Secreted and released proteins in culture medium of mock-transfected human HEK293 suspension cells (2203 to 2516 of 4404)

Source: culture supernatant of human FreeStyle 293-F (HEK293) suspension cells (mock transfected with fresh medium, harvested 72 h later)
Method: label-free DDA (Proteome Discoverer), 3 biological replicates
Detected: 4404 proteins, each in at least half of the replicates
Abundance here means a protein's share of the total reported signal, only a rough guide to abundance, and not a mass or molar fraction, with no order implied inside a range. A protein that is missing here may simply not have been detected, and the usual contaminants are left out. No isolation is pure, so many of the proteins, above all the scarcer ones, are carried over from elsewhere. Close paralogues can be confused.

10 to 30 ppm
AAMDC (Mth938 domain-containing protein); AARS2 (Alanine--tRNA ligase, mitochondrial): annotated in: mitochondrion; ABHD10 (Palmitoyl-protein thioesterase ABHD10, mitochondrial): annotated in: mitochondrion; ABI2 (Abl interactor 2): annotated in: cytoplasm and nucleus; ACAA2 (3-ketoacyl-CoA thiolase, mitochondrial): annotated in: mitochondrion; ACADM (Medium-chain specific acyl-CoA dehydrogenase, mitochondrial); ADAM22 (Disintegrin and metalloproteinase domain-containing protein 22); ADAM23 (Disintegrin and metalloproteinase domain-containing protein 23).
ADO (2-aminoethanethiol dioxygenase); ADPGK (ADP-dependent glucokinase): annotated in: secreted; AGO2 (Protein argonaute-2): annotated in: cytoplasm and p-body; AIF1L (Allograft inflammatory factor 1-like); AK3 (GTP:AMP phosphotransferase AK3, mitochondrial): annotated in: mitochondrion; AKT1S1 (Proline-rich AKT1 substrate 1): annotated in: cytoplasm and cytosol; ANK2 (Ankyrin-2); ANK3 (Ankyrin-3): annotated in: cytoplasm and cytoskeleton.
ANKFY1 (Rabankyrin-5): annotated in: cytoplasm and endosome membrane; ANKRD17 (Ankyrin repeat domain-containing protein 17): annotated in: cytoplasm and nucleus; AP2S1 (AP complex subunit sigma); AP3S1 (AP-3 complex subunit sigma-1): annotated in: Golgi and cytoplasmic vesicle membrane; APLP1 (Amyloid-like protein 1); ARF5 (ADP-ribosylation factor 5): annotated in: Golgi and cytoplasm; ARFGAP1 (ADP-ribosylation factor GTPase-activating protein 1): annotated in: cytoplasm and Golgi; ARFGAP2 (ADP-ribosylation factor GTPase-activating protein 2).
ARG2 (Arginase-2, mitochondrial): annotated in: mitochondrion; ARID1A (AT-rich interactive domain-containing protein 1A): annotated in: nucleus; ARL1 (ADP-ribosylation factor-like protein 1): annotated in: Golgi and membrane; ARRB1 (Beta-arrestin-1); ASAH1 (Acid ceramidase); ASCC3 (Activating signal cointegrator 1 complex subunit 3): annotated in: nucleus and cytoplasm; ATAD3A (ATPase family AAA domain-containing protein 3A): annotated in: mitochondrion; ATG7 (Ubiquitin-like modifier-activating enzyme ATG7): annotated in: cytoplasm and preautophagosomal structure.
ATP2C1 (Calcium-transporting ATPase type 2C member 1): annotated in: Golgi; ATP5PB (ATP synthase peripheral stalk subunit b, mitochondrial): annotated in: mitochondrion; ATP6V0A1 (V-type proton ATPase 116 kDa subunit a 1): annotated in: cytoplasmic vesicle and clathrin-coated vesicle membrane; ATP6V1E1 (V-type proton ATPase subunit E 1): annotated in: apical cell membrane and cytoplasmic vesicle; B4GALNT3 (Beta-1,4-N-acetylgalactosaminyltransferase 3): annotated in: Golgi; B4GALT2 (Beta-1,4-galactosyltransferase 2): annotated in: Golgi; BABAM1 (BRISC and BRCA1-A complex member 1): annotated in: cytoplasm and nucleus; BABAM2 (BRCA1-A complex subunit BRE).
BCAT2 (Branched-chain-amino-acid aminotransferase); BCL2L13 (Bcl-2-like protein 13): annotated in: mitochondrion and nucleus; BICD2 (Protein bicaudal D homolog 2): annotated in: Golgi and cytoplasm; BMP4 (Bone morphogenetic protein 4); BRCC3 (Lys-63-specific deubiquitinase BRCC36): annotated in: nucleus and cytoplasm; BRD2 (Bromodomain-containing protein 2); BRK1 (Protein BRICK1): annotated in: cytoplasm and cytoskeleton; C1GALT1C1 (C1GALT1-specific chaperone 1): annotated in: membrane.
C1QL1 (C1q-related factor): annotated in: secreted; CACHD1 (VWFA and cache domain-containing protein 1): annotated in: membrane; CALCB (Calcitonin gene-related peptide 2): annotated in: secreted; CCBE1 (Collagen and calcium-binding EGF domain-containing protein 1); CCDC22 (Coiled-coil domain-containing protein 22): annotated in: endosome and cytoplasm; CCDC80 (Coiled-coil domain-containing protein 80): annotated in: secreted and extracellular space; CD2BP2 (CD2 antigen cytoplasmic tail-binding protein 2): annotated in: cytoplasm and nucleus; CDK16 (Cyclin-dependent kinase 16): annotated in: cytoplasm and cytoplasmic vesicle.
CDK5RAP3 (CDK5 regulatory subunit-associated protein 3): annotated in: endoplasmic reticulum and cytoplasm; CDON (Cell adhesion molecule-related/down-regulated by oncogenes); CELSR2 (Cadherin EGF LAG seven-pass G-type receptor 2): annotated in: cell membrane; CEP55 (Centrosomal protein of 55 kDa): annotated in: cytoplasm and cytoskeleton; CETN2 (Centrin-2): annotated in: cytoplasm and cytoskeleton; CFAP20 (Cilia- and flagella-associated protein 20): annotated in: nucleus and cytoplasm; CHST3 (Carbohydrate sulfotransferase 3): annotated in: Golgi; CIAO1 (Probable cytosolic iron-sulfur protein assembly protein CIAO1): annotated in: cytoplasm.
CLPB (Mitochondrial disaggregase): annotated in: mitochondrion; CLPTM1L (Lipid scramblase CLPTM1L): annotated in: endoplasmic reticulum; COG7 (Conserved oligomeric Golgi complex subunit 7): annotated in: Golgi; COL26A1 (Collagen alpha-1(XXVI) chain): annotated in: secreted and extracellular space; COL5A1 (Collagen alpha-1(V) chain): annotated in: secreted and extracellular space; COX4I1 (Cytochrome c oxidase subunit 4 isoform 1, mitochondrial): annotated in: mitochondrion; CPSF3 (Cleavage and polyadenylation specificity factor subunit 3): annotated in: nucleus; CSNK1A1 (Casein kinase I isoform alpha).
CTSA (Lysosomal protective protein): annotated in: lysosome; CTSF (Cathepsin F): annotated in: lysosome; DCK (Deoxycytidine kinase): annotated in: nucleus; DCUN1D5 (DCN1-like protein 5): annotated in: nucleus and cytoplasm; DDOST (Dolichyl-diphosphooligosaccharide--protein glycosyltransferase 48 kDa subunit): annotated in: endoplasmic reticulum; DDRGK1 (DDRGK domain-containing protein 1): annotated in: endoplasmic reticulum; DDX20 (Probable ATP-dependent RNA helicase DDX20): annotated in: cytoplasm and nucleus; DDX23 (Probable ATP-dependent RNA helicase DDX23): annotated in: nucleus and chromosome.
DDX39A (ATP-dependent RNA helicase DDX39A): annotated in: nucleus and cytoplasm; DICER1 (Endoribonuclease Dicer): annotated in: cytoplasm and perinuclear region; DIS3L2 (DIS3-like exonuclease 2): annotated in: cytoplasm and p-body; DNAAF10 (Dynein axonemal assembly factor 10): annotated in: dynein axonemal particle; DNAJC10 (DnaJ homolog subfamily C member 10): annotated in: endoplasmic reticulum; DOCK7 (Dedicator of cytokinesis protein 7): annotated in: cell projection and axon; DPCD (Protein DPCD); DPF2 (Zinc finger protein ubi-d4).
DST (Dystonin): annotated in: cytoplasm and cytoskeleton; DUS3L (tRNA-dihydrouridine(47) synthase [NAD(P)(+)]-like); ECHDC1 (Ethylmalonyl-CoA decarboxylase): annotated in: cytoplasm and cytosol; EGFL7 (Epidermal growth factor-like protein 7): annotated in: secreted and extracellular space; EHD4 (EH domain-containing protein 4): annotated in: early endosome membrane and recycling endosome membrane; EIF2B5 (Translation initiation factor eIF2B subunit epsilon): annotated in: cytoplasm and cytosol; EIF4E2 (Eukaryotic translation initiation factor 4E type 2): annotated in: cytoplasm and p-body; ELP2 (Elongator complex protein 2): annotated in: cytoplasm and nucleus.
EMC7 (Endoplasmic reticulum membrane protein complex subunit 7): annotated in: endoplasmic reticulum; EPN2 (Epsin-2); EPS15 (Epidermal growth factor receptor substrate 15): annotated in: cytoplasm and cell membrane; EPS15L1 (Epidermal growth factor receptor substrate 15-like 1): annotated in: cell membrane and nucleus; ERCC2 (General transcription and DNA repair factor IIH helicase subunit XPD); ESYT1 (Extended synaptotagmin-1): annotated in: endoplasmic reticulum and cell membrane; EXOC8 (Exocyst complex component 8): annotated in: cytoplasm and perinuclear region; EXOSC8 (Exosome complex component RRP43): annotated in: cytoplasm and nucleus.
F11R (Junctional adhesion molecule A): annotated in: cell junction and tight junction; FAM120A (Constitutive coactivator of PPAR-gamma-like protein 1): annotated in: cytoplasm and cell membrane; FAM98A (Protein FAM98A); FANCI (Fanconi anemia group I protein): annotated in: nucleus and cytoplasm; FASTKD2 (FAST kinase domain-containing protein 2, mitochondrial): annotated in: mitochondrion; FBL (rRNA 2'-O-methyltransferase fibrillarin): annotated in: nucleus and nucleolus; FGFRL1 (Fibroblast growth factor receptor-like 1): annotated in: membrane; FMR1 (Synaptic functional regulator FMR1).
FXR2 (RNA-binding protein FXR2): annotated in: cytoplasm and cytoplasmic ribonucleoprotein granule; GAL3ST1 (Galactosylceramide sulfotransferase): annotated in: Golgi; GALC (Galactocerebrosidase): annotated in: lysosome; GALE (UDP-glucose 4-epimerase); GAP43 (Neuromodulin): annotated in: cell membrane and cell projection; GCNT2 (N-acetyllactosaminide beta-1,6-N-acetylglucosaminyl-transferase): annotated in: Golgi; GDF15 (Growth/differentiation factor 15): annotated in: secreted; GFM1 (Elongation factor G, mitochondrial): annotated in: mitochondrion.
GGPS1 (Geranylgeranyl pyrophosphate synthase): annotated in: cytoplasm and perinuclear region; GINS1 (DNA replication complex GINS protein PSF1): annotated in: nucleus and chromosome; GINS3 (DNA replication complex GINS protein PSF3): annotated in: nucleus and chromosome; GINS4 (DNA replication complex GINS protein SLD5): annotated in: nucleus and chromosome; GIT1 (ARF GTPase-activating protein GIT1); GLRX5 (Glutaredoxin-related protein 5, mitochondrial): annotated in: mitochondrion; GLTP (Glycolipid transfer protein): annotated in: cytoplasm; GMNN (Geminin).
GPALPP1 (GPALPP motifs-containing protein 1); GPC2 (Glypican-2): annotated in: cell membrane and secreted; GPC6 (Glypican-6): annotated in: cell membrane and secreted; GRSF1 (G-rich sequence factor 1); H2AC21 (Histone H2A type 2-B): annotated in: nucleus and chromosome; HDAC6 (Protein deacetylase HDAC6): annotated in: cytoplasm and cytoskeleton; HDHD2 (Haloacid dehalogenase-like hydrolase domain-containing protein 2); HMOX2 (Heme oxygenase (biliverdin-producing)).
HP1BP3 (Heterochromatin protein 1-binding protein 3): annotated in: nucleus and chromosome; IAH1 (Isoamyl acetate-hydrolyzing esterase 1 homolog); IK (Protein Red): annotated in: nucleus and nucleoplasm; IPO11 (Importin-11); JPT1 (Jupiter microtubule associated homolog 1): annotated in: nucleus and cytoplasm; JPT2 (Jupiter microtubule associated homolog 2): annotated in: cytoplasm and nucleus; KATNB1 (Katanin p80 WD40 repeat-containing subunit B1): annotated in: cytoplasm and cytoskeleton; KEAP1 (Kelch-like ECH-associated protein 1): annotated in: cytoplasm and nucleus.
KIAA1143 (Uncharacterized protein KIAA1143); KLC2 (Kinesin light chain 2): annotated in: cytoplasm and cytoskeleton; KLC4 (Kinesin light chain 4): annotated in: cytoplasm and cytoskeleton; KPNA6 (Importin subunit alpha-7); KRT18 (Keratin, type I cytoskeletal 18): annotated in: nucleus and cytoplasm; KYAT1 (Kynurenine--oxoglutarate transaminase 1): annotated in: cytoplasm and cytosol; LETM1 (Mitochondrial proton/calcium exchanger protein): annotated in: mitochondrion; LGALS3 (Galectin-3): annotated in: cytoplasm and nucleus.
LRRC4B (Leucine-rich repeat-containing protein 4B): annotated in: membrane and presynaptic cell membrane; LTN1 (E3 ubiquitin-protein ligase listerin): annotated in: cytoplasm and cytosol; MAD1L1 (Mitotic spindle assembly checkpoint protein MAD1): annotated in: nucleus and chromosome; MAP1S (Microtubule-associated protein 1S): annotated in: nucleus and cytoplasm; MAP3K7 (Mitogen-activated protein kinase kinase kinase 7): annotated in: cytoplasm and cell membrane; METRN (Meteorin): annotated in: secreted; MON2 (Protein MON2 homolog); MRPL9 (Large ribosomal subunit protein bL9m): annotated in: mitochondrion.
MSI2 (RNA-binding protein Musashi homolog 2): annotated in: cytoplasm; MSTO1 (Protein misato homolog 1): annotated in: mitochondrion and cytoplasm; MTHFD1L (Formyltetrahydrofolate synthetase); MTOR (Serine/threonine-protein kinase mTOR): annotated in: lysosome and endoplasmic reticulum; MTPAP (Poly(A) RNA polymerase, mitochondrial): annotated in: cytoplasm and mitochondrion; MYO1B (Unconventional myosin-Ib); NAA20 (N-acetyltransferase 5 (ARD1 homolog, S. cerevisiae), isoform CRA_a); NAA35 (N-alpha-acetyltransferase 35, NatC auxiliary subunit): annotated in: cytoplasm.
NCK1 (SH2/SH3 adapter protein NCK1): annotated in: cytoplasm and endoplasmic reticulum; NDC80 (Kinetochore protein NDC80 homolog): annotated in: nucleus and chromosome; NDUFA5 (NADH dehydrogenase [ubiquinone] 1 alpha subcomplex subunit 5): annotated in: mitochondrion; NELFCD (Negative elongation factor C/D); NME4 (Nucleoside diphosphate kinase); NOP53 (Ribosome biogenesis protein NOP53): annotated in: nucleus and nucleolus; NPTX2 (Neuronal pentraxin-2): annotated in: secreted; NT5C2 (Cytosolic purine 5'-nucleotidase): annotated in: cytoplasm and cytosol.
NTMT1 (N-terminal Xaa-Pro-Lys N-methyltransferase 1): annotated in: nucleus; NUDCD1 (NudC domain-containing protein 1): annotated in: cytoplasm and nucleus; NUP98 (Nuclear pore complex protein Nup98-Nup96): annotated in: nucleus and nuclear pore complex; NXN (Nucleoredoxin): annotated in: cytoplasm and cytosol; OCIAD1 (OCIA domain-containing protein 1): annotated in: endosome; OCRL (Inositol polyphosphate 5-phosphatase OCRL): annotated in: cytoplasmic vesicle and phagosome membrane; OLFML2A (Olfactomedin-like protein 2A): annotated in: secreted; OPA1 (Dynamin-like GTPase OPA1, mitochondrial): annotated in: mitochondrion.
OSBPL11 (Oxysterol-binding protein-related protein 11): annotated in: late endosome membrane and Golgi; OXCT1 (Succinyl-CoA:3-ketoacid coenzyme A transferase 1, mitochondrial): annotated in: mitochondrion; PALS2 (Protein PALS2): annotated in: membrane; PAMR1 (Inactive serine protease PAMR1); PAPLN (Papilin): annotated in: secreted; PAPSS2 (Bifunctional 3'-phosphoadenosine 5'-phosphosulfate synthase 2); PCDHGA11 (Protocadherin gamma-A11): annotated in: cell membrane; PCID2 (PCI domain-containing protein 2): annotated in: cytoplasm and nucleus.
PDCD11 (Protein RRP5 homolog): annotated in: nucleus and nucleolus; PDCD2L (Programmed cell death protein 2-like); PDE6D (Retinal rod rhodopsin-sensitive cGMP 3',5'-cyclic phosphodiesterase subunit delta): annotated in: cytoplasm and cytosol; PDGFA (Platelet-derived growth factor subunit A): annotated in: secreted; PDHX (Pyruvate dehydrogenase protein X component, mitochondrial): annotated in: mitochondrion; PEF1 (Peflin): annotated in: cytoplasm and endoplasmic reticulum; PELO (Protein pelota homolog): annotated in: cytoplasm; PFDN4 (Prefoldin subunit 4).
PGM2L1 (Glucose 1,6-bisphosphate synthase): annotated in: cytoplasm and cytosol; PHF5A (PHD finger-like domain-containing protein 5A): annotated in: nucleus; PIH1D1 (PIH1 domain-containing protein 1): annotated in: nucleus; PIP4K2C (Phosphatidylinositol 5-phosphate 4-kinase type-2 gamma): annotated in: endoplasmic reticulum and cytoplasm; PKP2 (Plakophilin-2): annotated in: nucleus and cell junction; PMM2 (Phosphomannomutase); PMPCB (Mitochondrial-processing peptidase subunit beta): annotated in: mitochondrion; PMVK (Phosphomevalonate kinase): annotated in: cytoplasm and cytosol.
POLD1 (DNA polymerase); POLD3 (DNA polymerase delta subunit 3): annotated in: cytoplasm and nucleus; POLR2G (DNA-directed RNA polymerase II subunit RPB7): annotated in: nucleus; PPIL4 (Peptidyl-prolyl cis-trans isomerase-like 4): annotated in: nucleus; PPP4C (Serine/threonine-protein phosphatase 4 catalytic subunit): annotated in: cytoplasm and nucleus; PRKAA2 (Acetyl-CoA carboxylase kinase); PRPF38B (Pre-mRNA-splicing factor 38B): annotated in: nucleus; PRPSAP1 (Phosphoribosyl pyrophosphate synthase-associated protein 1).
PRUNE1 (Exopolyphosphatase PRUNE1): annotated in: cytoplasm and nucleus; PRXL2A (Peroxiredoxin-like 2A): annotated in: cytoplasm and secreted; PTBP2 (Polypyrimidine tract-binding protein 2): annotated in: nucleus; PTER (N-acetyltaurine hydrolase): annotated in: cytoplasm and cytosol; PTGR2 (Prostaglandin reductase 2): annotated in: cytoplasm; PTP4A2 (Protein tyrosine phosphatase type IVA 2): annotated in: cell membrane and early endosome; PUM1 (Pumilio homolog 1): annotated in: cytoplasm and p-body; PWP2 (Periodic tryptophan protein 2 homolog): annotated in: nucleus and nucleolus.
QTRT2 (Queuine tRNA-ribosyltransferase accessory subunit 2): annotated in: cytoplasm and mitochondrion; RAB1A (Ras-related protein Rab-1A): annotated in: Golgi and endoplasmic reticulum; RAB4A (Ras-related protein Rab-4A): annotated in: membrane and cytoplasm; RAB8A (Ras-related protein Rab-8A): annotated in: cell membrane and Golgi; RABEP1 (Rab GTPase-binding effector protein 1): annotated in: cytoplasm and early endosome; RABEPK (Rab9 effector protein with kelch motifs): annotated in: cytoplasm and endosome membrane; RABGGTB (Geranylgeranyl transferase type-2 subunit beta); RAC3 (Ras-related C3 botulinum toxin substrate 3): annotated in: cytoplasm and endomembrane system.
RAVER1 (Ribonucleoprotein PTB-binding 1); RBM22 (Pre-mRNA-splicing factor RBM22): annotated in: nucleus and cytoplasm; RBM4 (RNA-binding protein 4): annotated in: nucleus and nucleolus; RBX1 (E3 ubiquitin-protein ligase RBX1): annotated in: cytoplasm and nucleus; REXO2 (Oligoribonuclease, mitochondrial); RNF2 (E3 ubiquitin-protein ligase RING2): annotated in: nucleus and cytoplasm; RPL39 (Large ribosomal subunit protein eL39): annotated in: cytoplasm; RPS27L (Ribosomal protein eS27-like).
RRAS2 (Ras-related protein R-Ras2): annotated in: cell membrane and Golgi; RSL1D1 (Ribosomal L1 domain-containing protein 1): annotated in: nucleus and nucleolus; RUFY3 (Protein RUFY3): annotated in: cytoplasm and endomembrane system; RWDD1 (RWD domain-containing protein 1); S100A10 (Protein S100-A10); SAAL1 (Protein SAAL1): annotated in: nucleus; SAMHD1 (Deoxynucleoside triphosphate triphosphohydrolase SAMHD1): annotated in: nucleus and chromosome; SCAF4 (SR-related and CTD-associated factor 4): annotated in: nucleus.
SCYL1 (N-terminal kinase-like protein): annotated in: cytoplasm and cytoskeleton; SELENOP (Selenoprotein P): annotated in: secreted; SEZ6L2 (Seizure 6-like protein 2); SF3B5 (Splicing factor 3B subunit 5): annotated in: nucleus; SFRP1 (Secreted frizzled-related protein 1): annotated in: secreted; SH3BGRL2 (SH3 domain-binding glutamic acid-rich-like protein 2): annotated in: nucleus; SHPK (FGGY_N domain-containing protein); SLC25A13 (Electrogenic aspartate/glutamate antiporter SLC25A13, mitochondrial): annotated in: mitochondrion.
SLC29A1 (Equilibrative nucleoside transporter 1): annotated in: basolateral cell membrane and apical cell membrane; SLC4A1AP (Kanadaptin): annotated in: nucleus and cytoplasm; SMARCC2 (SWI/SNF complex subunit SMARCC2): annotated in: nucleus; SNRPC (U1 small nuclear ribonucleoprotein C): annotated in: nucleus; SPCS2 (Microsomal signal peptidase 25 kDa subunit); SRC (Proto-oncogene tyrosine-protein kinase Src): annotated in: cell membrane and mitochondrion; SRPRA (Signal recognition particle receptor subunit alpha): annotated in: endoplasmic reticulum; STRN (Striatin): annotated in: cytoplasm and membrane.
STRN3 (Striatin-3): annotated in: cytoplasm and membrane; STRN4 (Striatin-4): annotated in: cytoplasm; STX12 (Syntaxin-12): annotated in: endosome membrane and Golgi; SUCLG1 (Succinate--CoA ligase [ADP/GDP-forming] subunit alpha, mitochondrial): annotated in: mitochondrion; SUPT4H1 (Transcription elongation factor SPT4): annotated in: nucleus; SYNJ2BP-COX16 (Cytochrome c oxidase assembly protein COX16 homolog, mitochondrial); SZRD1 (SUZ RNA-binding domain-containing); TAF2 (Transcription initiation factor TFIID subunit 2): annotated in: nucleus.
TAOK1 (Serine/threonine-protein kinase TAO1): annotated in: cytoplasm; TARS2 (Threonine--tRNA ligase, mitochondrial): annotated in: mitochondrion; TCAF1 (TRPM8 channel-associated factor 1): annotated in: cell membrane; THOC3 (THO complex subunit 3): annotated in: nucleus; TLCD3A (TLC domain-containing protein 3A): annotated in: cell membrane; TMEM41A (Transmembrane protein 41A): annotated in: membrane; TOM1L1 (TOM1-like protein 1): annotated in: Golgi and endosome membrane; TRIM25 (E3 ubiquitin/ISG15 ligase TRIM25): annotated in: cytoplasm and stress granule.
TRIP10 (Cdc42-interacting protein 4): annotated in: cytoplasm and cytoskeleton; TRMT5 (tRNA (guanine(37)-N(1))-methyltransferase): annotated in: mitochondrion and nucleus; TRMT6 (tRNA (adenine(58)-N(1))-methyltransferase non-catalytic subunit TRM6): annotated in: nucleus; TRNT1 (CCA tRNA nucleotidyltransferase 1, mitochondrial): annotated in: mitochondrion and cytoplasm; TUBB2A (Tubulin beta-2A chain): annotated in: cytoplasm and cytoskeleton; TXLNG (Gamma-taxilin): annotated in: nucleus and cytoplasm; U2AF1 (Splicing factor U2AF 35 kDa subunit): annotated in: nucleus; UBE2E2 (Ubiquitin-conjugating enzyme E2 E2).
UBE2G1 (Ubiquitin-conjugating enzyme E2 G1); UBE2T (Ubiquitin-conjugating enzyme E2 T): annotated in: nucleus; UBQLN4 (Ubiquilin-4): annotated in: nucleus and cytoplasm; UBXN1 (UBX domain-containing protein 1): annotated in: cytoplasm; UCK2 (Uridine kinase); UFSP2 (Ufm1-specific protease 2): annotated in: endoplasmic reticulum and cytoplasm; UQCRB (Cytochrome b-c1 complex subunit 7): annotated in: mitochondrion; UQCRC2 (Cytochrome b-c1 complex subunit 2, mitochondrial): annotated in: mitochondrion.
USP11 (Ubiquitin carboxyl-terminal hydrolase); USP15 (Ubiquitin carboxyl-terminal hydrolase 15): annotated in: cytoplasm and nucleus; USP24 (Ubiquitin carboxyl-terminal hydrolase 24); VAMP3 (Vesicle-associated membrane protein 3): annotated in: early endosome membrane and recycling endosome membrane; VAMP7 (Vesicle-associated membrane protein 7): annotated in: cytoplasmic vesicle and secretory vesicle membrane; VASP (Vasodilator-stimulated phosphoprotein): annotated in: cytoplasm and cytoskeleton; VDAC2 (Outer mitochondrial membrane protein porin 2); WDR11 (WD repeat-containing protein 11): annotated in: cytoplasm and cytoskeleton.
WDR18 (WD repeat-containing protein 18): annotated in: nucleus and nucleolus; WDR26 (WD repeat-containing protein 26); WDR3 (WD repeat-containing protein 3): annotated in: nucleus and nucleolus; WDR41 (WD repeat-containing protein 41): annotated in: cytoplasm; WDR44 (WD repeat-containing protein 44): annotated in: cytoplasm and cytosol; WNT5B (Protein Wnt-5b): annotated in: secreted and extracellular space; XXYLT1 (Xyloside xylosyltransferase 1): annotated in: endoplasmic reticulum; ZC3H14 (Zinc finger CCCH domain-containing protein 14): annotated in: nucleus and cytoplasm.
ZC3H4 (Zinc finger CCCH domain-containing protein 4); ZW10 (Centromere/kinetochore protein zw10 homolog): annotated in: cytoplasm and endoplasmic reticulum.